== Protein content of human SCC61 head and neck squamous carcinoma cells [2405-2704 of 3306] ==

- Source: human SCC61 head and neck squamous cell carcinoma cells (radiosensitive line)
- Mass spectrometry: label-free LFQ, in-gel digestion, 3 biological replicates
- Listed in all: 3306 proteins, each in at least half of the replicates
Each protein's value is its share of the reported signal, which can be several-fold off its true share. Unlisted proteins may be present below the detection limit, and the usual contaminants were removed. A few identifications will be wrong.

2405. MOCS2 Molybdopterin synthase catalytic subunit — 13 ppm
2406. CDC73 Parafibromin — 13 ppm
2407. PYCR2 Pyrroline-5-carboxylate reductase 2 — 13 ppm
2408. SH3BGRL Adapter SH3BGRL — 13 ppm
2409. STXBP2 Syntaxin-binding protein 2 — 13 ppm
2410. WDR82 WD repeat-containing protein 82 — 13 ppm
2411. ADPRS ADP-ribosylhydrolase ARH3 — 13 ppm
2412. SEPT8 Septin-8 — 13 ppm
2413. ARHGEF16 Rho guanine nucleotide exchange factor 16 — 13 ppm
2414. GOSR1 Golgi SNAP receptor complex member 1 — 13 ppm
2415. NT5DC3 5'-nucleotidase domain-containing protein 3 — 13 ppm
2416. POLR2E DNA-directed RNA polymerases I, II, and III subunit RPABC1 — 13 ppm
2417. BCKDHA 2-oxoisovalerate dehydrogenase subunit alpha, mitochondrial — 13 ppm
2418. ECI1 Enoyl-CoA delta isomerase 1, mitochondrial — 13 ppm
2419. PAF1 RNA polymerase II-associated factor 1 homolog — 13 ppm
2420. PIN1 Peptidyl-prolyl cis-trans isomerase NIMA-interacting 1 — 13 ppm
2421. TBL1XR1 F-box-like/WD repeat-containing protein TBL1XR1 — 13 ppm
2422. GNPDA1 Glucosamine-6-phosphate deaminase 1 — 13 ppm
2423. PPIL3 Peptidyl-prolyl cis-trans isomerase — 13 ppm
2424. NPTN Neuroplastin — 13 ppm
2425. PATJ InaD-like protein — 13 ppm
2426. ARL8B ADP-ribosylation factor-like protein 8B — 13 ppm
2427. CCNK Cyclin-K — 13 ppm
2428. MRPL40 Large ribosomal subunit protein mL40 — 13 ppm
2429. MORF4L1 Mortality factor 4-like protein 1 — 13 ppm
2430. ZC3H11A Zinc finger CCCH domain-containing protein 11A — 13 ppm
2431. STX18 Syntaxin-18 — 13 ppm
2432. RASGRP4 RAS guanyl-releasing protein 4 — 13 ppm
2433. SCEL Sciellin — 13 ppm
2434. TIMELESS Protein timeless homolog — 13 ppm
2435. PTPN23 Tyrosine-protein phosphatase non-receptor type 23 — 13 ppm
2436. CIAO2B Cytosolic iron-sulfur assembly component 2B — 13 ppm
2437. TOR1B Torsin-1B — 13 ppm
2438. COG4 Conserved oligomeric Golgi complex subunit 4 — 13 ppm
2439. GOPC Golgi-associated PDZ and coiled-coil motif-containing protein — 13 ppm
2440. TTC9C Tetratricopeptide repeat protein 9C — 13 ppm
2441. OSBPL9 Oxysterol-binding protein-related protein 9 — 12 ppm
2442. NUP188 Nucleoporin NUP188 — 12 ppm
2443. FN3KRP Ketosamine-3-kinase — 12 ppm
2444. ENOPH1 Enolase-phosphatase E1 — 12 ppm
2445. MCAT Malonyl-CoA-acyl carrier protein transacylase, mitochondrial — 12 ppm
2446. NR3C1 Glucocorticoid receptor — 12 ppm
2447. BCAS2 Pre-mRNA-splicing factor SPF27 — 12 ppm
2448. ATL2 Atlastin-2 — 12 ppm
2449. ATP6V0D1 V-type proton ATPase subunit d 1 — 12 ppm
2450. EIF2B5 Translation initiation factor eIF-2B subunit epsilon — 12 ppm
2451. CCDC12 Coiled-coil domain-containing protein 12 — 12 ppm
2452. MTOR Serine/threonine-protein kinase mTOR — 12 ppm
2453. ARL6IP4 ADP-ribosylation factor-like protein 6-interacting protein 4 — 12 ppm
2454. SPINT1 Kunitz-type protease inhibitor 1 — 12 ppm
2455. HARS2 Histidine--tRNA ligase, mitochondrial — 12 ppm
2456. LUC7L Putative RNA-binding protein Luc7-like 1 — 12 ppm
2457. CHMP2A Charged multivesicular body protein 2a — 12 ppm
2458. HEXIM1 Protein HEXIM1 — 12 ppm
2459. MRPL17 Large ribosomal subunit protein bL17m — 12 ppm
2460. RWDD1 RWD domain-containing protein 1 — 12 ppm
2461. LTN1 E3 ubiquitin-protein ligase listerin — 12 ppm
2462. GSDMD Gasdermin-D — 12 ppm
2463. DUS3L tRNA-dihydrouridine(47) synthase [NAD(P)(+)]-like — 12 ppm
2464. NDUFB11 NADH dehydrogenase [ubiquinone] 1 beta subcomplex subunit 11, mitochondrial — 12 ppm
2465. PTGS2 Prostaglandin G/H synthase 2 — 12 ppm
2466. ECD Protein ecdysoneless homolog — 12 ppm
2467. AAGAB Alpha- and gamma-adaptin-binding protein p34 — 12 ppm
2468. LRRC8A Volume-regulated anion channel subunit LRRC8A — 12 ppm
2469. BAX Apoptosis regulator BAX — 12 ppm
2470. CALD1 Caldesmon — 12 ppm
2471. MAEA Macrophage erythroblast attacher — 12 ppm
2472. FLYWCH2 FLYWCH family member 2 — 12 ppm
2473. RPL26L1 Ribosomal protein uL24-like — 12 ppm
2474. FKBP14 Peptidyl-prolyl cis-trans isomerase FKBP14 — 12 ppm
2475. NCDN Neurochondrin — 12 ppm
2476. AURKA Aurora kinase A — 12 ppm
2477. B3GNT3 N-acetyllactosaminide beta-1,3-N-acetylglucosaminyltransferase 3 — 12 ppm
2478. CRACD Capping protein-inhibiting regulator of actin dynamics — 12 ppm
2479. LMO7 LIM domain only protein 7 — 12 ppm
2480. ITM2B Integral membrane protein 2B — 12 ppm
2481. NIT1 Deaminated glutathione amidase — 12 ppm
2482. TIMM8B Mitochondrial import inner membrane translocase subunit Tim8 B — 12 ppm
2483. ACADSB Short/branched chain specific acyl-CoA dehydrogenase, mitochondrial — 12 ppm
2484. STAG2 Cohesin subunit SA-2 — 12 ppm
2485. SARS2 Serine--tRNA ligase, mitochondrial — 12 ppm
2486. RDH14 Retinol dehydrogenase 14 — 12 ppm
2487. SAP18 Histone deacetylase complex subunit SAP18 — 12 ppm
2488. DCAF5 Nucleobindin-2 — 12 ppm
2489. C3 Complement C3 — 12 ppm
2490. URGCP Up-regulator of cell proliferation — 12 ppm
2491. SIGMAR1 Sigma non-opioid intracellular receptor 1 — 12 ppm
2492. STX6 Syntaxin-6 — 12 ppm
2493. ACTL6A Actin-like protein 6A — 12 ppm
2494. PLXNA1 Plexin-A1 — 12 ppm
2495. PARP14 Protein mono-ADP-ribosyltransferase PARP14 — 12 ppm
2496. NUP107 Nuclear pore complex protein Nup107 — 12 ppm
2497. GPN1 GPN-loop GTPase 1 — 12 ppm
2498. ZFP91 E3 ubiquitin-protein ligase ZFP91 — 12 ppm
2499. LDHAL6A L-lactate dehydrogenase A-like 6A — 12 ppm
2500. DUSP12 Dual specificity protein phosphatase 12 — 12 ppm
2501. GINS3 DNA replication complex GINS protein PSF3 — 12 ppm
2502. ANKRD13A Ankyrin repeat domain-containing protein 13A — 12 ppm
2503. GBA Glucosylceramidase — 12 ppm
2504. EIF2D Eukaryotic translation initiation factor 2D — 12 ppm
2505. MFF Mitochondrial fission factor — 12 ppm
2506. KIF1Bbeta Kinesin-like protein KIF1B — 12 ppm
2507. MYO1D Unconventional myosin-Id — 12 ppm
2508. STX8 Syntaxin-8 — 12 ppm
2509. AKAP13 A-kinase anchor protein 13 — 12 ppm
2510. CPT2 Carnitine O-palmitoyltransferase 2, mitochondrial — 12 ppm
2511. PIN4 Peptidyl-prolyl cis-trans isomerase NIMA-interacting 4 — 12 ppm
2512. PSIP1 PC4 and SFRS1-interacting protein — 12 ppm
2513. STK4 Serine/threonine-protein kinase 4 — 12 ppm
2514. MALSU1 Mitochondrial assembly of ribosomal large subunit protein 1 — 12 ppm
2515. OCIAD2 OCIA domain-containing protein 2 — 11 ppm
2516. ALG1 Chitobiosyldiphosphodolichol beta-mannosyltransferase — 11 ppm
2517. TMEM9 Transmembrane protein 9 — 11 ppm
2518. KIAA1671 Uncharacterized protein KIAA1671 — 11 ppm
2519. ASCC3 Activating signal cointegrator 1 complex subunit 3 — 11 ppm
2520. NFU1 NFU1 iron-sulfur cluster scaffold homolog, mitochondrial — 11 ppm
2521. EDC3 Enhancer of mRNA-decapping protein 3 — 11 ppm
2522. LDLRAP1 Low density lipoprotein receptor adapter protein 1 — 11 ppm
2523. AK6 Adenylate kinase isoenzyme 6 — 11 ppm
2524. IRF2BPL Probable E3 ubiquitin-protein ligase IRF2BPL — 11 ppm
2525. CKMT1A Creatine kinase U-type, mitochondrial — 11 ppm
2526. IFIT3 Interferon-induced protein with tetratricopeptide repeats 3 — 11 ppm
2527. MON2 Protein MON2 homolog — 11 ppm
2528. CCNB1 G2/mitotic-specific cyclin-B1 — 11 ppm
2529. PRIM1 DNA primase small subunit — 11 ppm
2530. QKI KH domain-containing RNA-binding protein QKI — 11 ppm
2531. TMED1 Transmembrane emp24 domain-containing protein 1 — 11 ppm
2532. WDR43 WD repeat-containing protein 43 — 11 ppm
2533. AFG2A ATPase family gene 2 protein homolog A — 11 ppm
2534. YTHDC1 YTH domain-containing protein 1 — 11 ppm
2535. BCAT1 Branched-chain-amino-acid aminotransferase, cytosolic — 11 ppm
2536. FBXO22 F-box only protein 22 — 11 ppm
2537. RECQL ATP-dependent DNA helicase Q1 — 11 ppm
2538. SEL1L Protein sel-1 homolog 1 — 11 ppm
2539. CRTAP Cartilage-associated protein — 11 ppm
2540. RBM12B RNA-binding protein 12B — 11 ppm
2541. MRPL23 Large ribosomal subunit protein uL23m — 11 ppm
2542. RAB5A Ras-related protein Rab-5A — 11 ppm
2543. MNAT1 CDK-activating kinase assembly factor MAT1 — 11 ppm
2544. NHLRC2 NHL repeat-containing protein 2 — 11 ppm
2545. NOP53 Ribosome biogenesis protein NOP53 — 11 ppm
2546. IFT27 Intraflagellar transport protein 27 homolog — 11 ppm
2547. PXMP2 Peroxisomal membrane protein 2 — 11 ppm
2548. TBC1D10B TBC1 domain family member 10B — 11 ppm
2549. CCDC94 Coiled-coil domain-containing protein 94 — 11 ppm
2550. B4GALT1 Beta-1,4-galactosyltransferase 1 — 11 ppm
2551. LNPEP Leucyl-cystinyl aminopeptidase — 11 ppm
2552. ABRACL Costars family protein ABRACL — 11 ppm
2553. PPP4C Serine/threonine-protein phosphatase 4 catalytic subunit — 11 ppm
2554. CARM1 Histone-arginine methyltransferase CARM1 — 11 ppm
2555. POLE4 DNA polymerase epsilon subunit 4 — 11 ppm
2556. XPNPEP3 Xaa-Pro aminopeptidase 3 — 11 ppm
2557. SCPEP1 Retinoid-inducible serine carboxypeptidase — 11 ppm
2558. NUP210L Nuclear pore membrane glycoprotein 210-like — 11 ppm
2559. PMVK Phosphomevalonate kinase — 11 ppm
2560. YRDC Threonylcarbamoyl-AMP synthase — 11 ppm
2561. RBMS2 RNA-binding motif, single-stranded-interacting protein 2 — 11 ppm
2562. AP1S1 AP-1 complex subunit sigma-1A — 11 ppm
2563. MRPL46 Large ribosomal subunit protein mL46 — 11 ppm
2564. KCTD5 BTB/POZ domain-containing protein KCTD5 — 11 ppm
2565. ZNF326 DBIRD complex subunit ZNF326 — 11 ppm
2566. KIAA1468 LisH domain and HEAT repeat-containing protein KIAA1468 — 11 ppm
2567. MPP6 MAGUK p55 subfamily member 6 — 11 ppm
2568. EXOC6B Exocyst complex component 6B — 11 ppm
2569. PPP1R9B Neurabin-2 — 11 ppm
2570. WDR87 WD repeat-containing protein 87 — 11 ppm
2571. GINS4 DNA replication complex GINS protein SLD5 — 11 ppm
2572. TMX3 Protein disulfide-isomerase TMX3 — 11 ppm
2573. SUMO1 Small ubiquitin-related modifier 1 — 11 ppm
2574. TYMS Thymidylate synthase — 11 ppm
2575. PELP1 Proline-, glutamic acid- and leucine-rich protein 1 — 11 ppm
2576. SSU72 RNA polymerase II subunit A C-terminal domain phosphatase SSU72 — 11 ppm
2577. PRKAB1 5'-AMP-activated protein kinase subunit beta-1 — 11 ppm
2578. STRN4 Striatin-4 — 11 ppm
2579. NAA40 N-alpha-acetyltransferase 40 — 11 ppm
2580. RBM27 RNA-binding protein 27 — 11 ppm
2581. TSEN34 tRNA-splicing endonuclease subunit Sen34 — 10 ppm
2582. TACC2 Transforming acidic coiled-coil-containing protein 2 — 10 ppm
2583. ANKRD36C Ankyrin repeat domain-containing protein 36C — 10 ppm
2584. HSPA2 Heat shock-related 70 kDa protein 2 — 10 ppm
2585. MFN2 Mitofusin-2 — 10 ppm
2586. RPF2 Ribosome production factor 2 homolog — 10 ppm
2587. KIAA2013 Uncharacterized protein KIAA2013 — 10 ppm
2588. BLMH Bleomycin hydrolase — 10 ppm
2589. FANCD2 Fanconi anemia group D2 protein — 10 ppm
2590. SNCG Gamma-synuclein — 10 ppm
2591. NFKBIE NF-kappa-B inhibitor epsilon — 10 ppm
2592. PPP5C Serine/threonine-protein phosphatase — 10 ppm
2593. SLAIN2 SLAIN motif-containing protein 2 — 10 ppm
2594. MED8 Mediator of RNA polymerase II transcription subunit 8 — 10 ppm
2595. FKBP5 Peptidyl-prolyl cis-trans isomerase FKBP5 — 10 ppm
2596. CTNNBL1 Beta-catenin-like protein 1 — 10 ppm
2597. UBE2R2 Ubiquitin-conjugating enzyme E2 R2 — 10 ppm
2598. PDXP Chronophin — 10 ppm
2599. WASL Actin nucleation-promoting factor WASL — 10 ppm
2600. COPS7B COP9 signalosome complex subunit 7b — 10 ppm
2601. CPPED1 Serine/threonine-protein phosphatase CPPED1 — 10 ppm
2602. DIMT1 Dimethyladenosine transferase — 10 ppm
2603. BABAM2 BRISC and BRCA1-A complex member 2 — 10 ppm
2604. MRM1 rRNA methyltransferase 1, mitochondrial — 10 ppm
2605. BANF1 Barrier-to-autointegration factor — 10 ppm
2606. AZGP1 Zinc-alpha-2-glycoprotein — 10 ppm
2607. CTBP1 C-terminal-binding protein 1 — 10 ppm
2608. PPIG Peptidyl-prolyl cis-trans isomerase G — 10 ppm
2609. GINS1 DNA replication complex GINS protein PSF1 — 10 ppm
2610. ROCK1 Rho-associated protein kinase 1 — 10 ppm
2611. ALDH3A2 Fatty aldehyde dehydrogenase — 10 ppm
2612. NAE1 NEDD8-activating enzyme E1 regulatory subunit — 9.9 ppm
2613. PPIL1 Peptidyl-prolyl cis-trans isomerase-like 1 — 9.9 ppm
2614. PNISR Arginine/serine-rich protein PNISR — 9.9 ppm
2615. ADD1 Alpha-adducin — 9.9 ppm
2616. PPP2R5E Serine/threonine-protein phosphatase 2A 56 kDa regulatory subunit epsilon isoform — 9.9 ppm
2617. P4HA2 Prolyl 4-hydroxylase subunit alpha-2 — 9.9 ppm
2618. RETREG3 Reticulophagy regulator 3 — 9.9 ppm
2619. PRMT3 Protein arginine N-methyltransferase 3 — 9.9 ppm
2620. VPS4A Vacuolar protein sorting-associated protein 4A — 9.9 ppm
2621. PEX16 Peroxisomal membrane protein PEX16 — 9.8 ppm
2622. PPM1F Protein phosphatase 1F — 9.8 ppm
2623. PEX13 Peroxisomal membrane protein PEX13 — 9.8 ppm
2624. DHRS7B Dehydrogenase/reductase SDR family member 7B — 9.8 ppm
2625. PCF11 Pre-mRNA cleavage complex 2 protein Pcf11 — 9.8 ppm
2626. NECAP1 Adaptin ear-binding coat-associated protein 1 — 9.8 ppm
2627. POLR2A DNA-directed RNA polymerase II subunit RPB1 — 9.8 ppm
2628. TAP1 Antigen peptide transporter 1 — 9.8 ppm
2629. NUBP1 Cytosolic Fe-S cluster assembly factor NUBP1 — 9.8 ppm
2630. HPF1 Histone PARylation factor 1 — 9.8 ppm
2631. SPRYD4 SPRY domain-containing protein 4 — 9.8 ppm
2632. RBBP4 Histone-binding protein RBBP4 — 9.8 ppm
2633. MAPKAPK3 MAP kinase-activated protein kinase 3 — 9.8 ppm
2634. LIG3 DNA ligase 3 — 9.7 ppm
2635. EIF2B3 Translation initiation factor eIF-2B subunit gamma — 9.7 ppm
2636. EXOSC8 Exosome complex component RRP43 — 9.7 ppm
2637. CPT1A Carnitine O-palmitoyltransferase 1, liver isoform — 9.7 ppm
2638. CTNNAL1 Alpha-catulin — 9.7 ppm
2639. PPP6R1 Serine/threonine-protein phosphatase 6 regulatory subunit 1 — 9.7 ppm
2640. HZGJ Calcineurin subunit B type 1 — 9.6 ppm
2641. PLEK2 Pleckstrin-2 — 9.6 ppm
2642. ASCC1 Activating signal cointegrator 1 complex subunit 1 — 9.6 ppm
2643. NOL12 Nucleolar protein 12 — 9.6 ppm
2644. MRTFB Myocardin-related transcription factor B — 9.6 ppm
2645. PUM2 Pumilio homolog 2 — 9.5 ppm
2646. GOLGA5 Golgin subfamily A member 5 — 9.5 ppm
2647. PCK2 Phosphoenolpyruvate carboxykinase [GTP], mitochondrial — 9.5 ppm
2648. PDIA5 Protein disulfide-isomerase A5 — 9.5 ppm
2649. SPG7 Mitochondrial inner membrane m-AAA protease component paraplegin — 9.5 ppm
2650. OASL 2'-5'-oligoadenylate synthase-like protein — 9.5 ppm
2651. PAK4 Serine/threonine-protein kinase PAK 4 — 9.5 ppm
2652. TNPO2 Transportin-2 — 9.5 ppm
2653. NDRG2 Protein NDRG2 — 9.5 ppm
2654. MTR Methionine synthase — 9.5 ppm
2655. EIF2AK4 Eukaryotic translation initiation factor 2-alpha kinase 4 — 9.4 ppm
2656. PAIP2 Polyadenylate-binding protein-interacting protein 2 — 9.4 ppm
2657. CTH Cystathionine gamma-lyase — 9.4 ppm
2658. CPSF2 Cleavage and polyadenylation specificity factor subunit 2 — 9.4 ppm
2659. TUT1 Speckle targeted PIP5K1A-regulated poly(A) polymerase — 9.4 ppm
2660. KIF21A Kinesin-like protein KIF21A — 9.3 ppm
2661. MED31 Mediator of RNA polymerase II transcription subunit 31 — 9.3 ppm
2662. AIM1L Absent in melanoma 1-like protein — 9.3 ppm
2663. SRC Proto-oncogene tyrosine-protein kinase Src — 9.3 ppm
2664. VIRMA Protein virilizer homolog — 9.3 ppm
2665. MRPL2 39S ribosomal protein L2, mitochondrial — 9.3 ppm
2666. RABAC1 Prenylated Rab acceptor protein 1 — 9.3 ppm
2667. PLEKHA1 Pleckstrin homology domain-containing family A member 1 — 9.2 ppm
2668. NXF1 Nuclear RNA export factor 1 — 9.2 ppm
2669. FBXO2 F-box only protein 2 — 9.2 ppm
2670. DBR1 Lariat debranching enzyme — 9.2 ppm
2671. HEATR1 HEAT repeat-containing protein 1 — 9.2 ppm
2672. KDM3B Lysine-specific demethylase 3B — 9.2 ppm
2673. EMG1 Ribosomal RNA small subunit methyltransferase NEP1 — 9.2 ppm
2674. IPO8 Importin-8 — 9.2 ppm
2675. MLF2 Myeloid leukemia factor 2 — 9.2 ppm
2676. INTS3 Integrator complex subunit 3 — 9.2 ppm
2677. MED15 Mediator of RNA polymerase II transcription subunit 15 — 9.1 ppm
2678. PFKFB2 6-phosphofructo-2-kinase/fructose-2,6-bisphosphatase 2 — 9.1 ppm
2679. CWC27 Peptidyl-prolyl cis-trans isomerase CWC27 homolog — 9.1 ppm
2680. SIN3A Paired amphipathic helix protein Sin3a — 9.1 ppm
2681. BAG5 BAG family molecular chaperone regulator 5 — 9.1 ppm
2682. CHD4 Chromodomain-helicase-DNA-binding protein 4 — 9.1 ppm
2683. NUDT15 Nucleotide triphosphate diphosphatase NUDT15 — 9.1 ppm
2684. ZNFX1 NFX1-type zinc finger-containing protein 1 — 9 ppm
2685. SIRT2 NAD-dependent protein deacetylase sirtuin-2 — 9 ppm
2686. PHKG2 Phosphorylase b kinase gamma catalytic chain, liver/testis isoform — 9 ppm
2687. MLLT4 Afadin — 9 ppm
2688. MAD1L1 Mitotic spindle assembly checkpoint protein MAD1 — 9 ppm
2689. SGPL1 Sphingosine-1-phosphate lyase 1 — 9 ppm
2690. MSRA Mitochondrial peptide methionine sulfoxide reductase — 9 ppm
2691. SEC14L2 SEC14-like protein 2 — 9 ppm
2692. PLOD2 Procollagen-lysine,2-oxoglutarate 5-dioxygenase 2 — 9 ppm
2693. ARL2BP ADP-ribosylation factor-like protein 2-binding protein — 8.9 ppm
2694. LYPD3 Ly6/PLAUR domain-containing protein 3 — 8.9 ppm
2695. MRPS11 Small ribosomal subunit protein uS11m — 8.9 ppm
2696. ISY1 Pre-mRNA-splicing factor ISY1 homolog — 8.9 ppm
2697. BCAM Basal cell adhesion molecule — 8.9 ppm
2698. BAD Bcl2-associated agonist of cell death — 8.9 ppm
2699. PLEKHF2 Pleckstrin homology domain-containing family F member 2 — 8.8 ppm
2700. GLMN Glomulin — 8.8 ppm
2701. DNAJC13 DnaJ homolog subfamily C member 13 — 8.8 ppm
2702. ERG28 Ergosterol biosynthetic protein 28 homolog — 8.8 ppm
2703. ATAD3A ATPase family AAA domain-containing protein 3A — 8.8 ppm
2704. TOMM40 Mitochondrial import receptor subunit TOM40 homolog — 8.8 ppm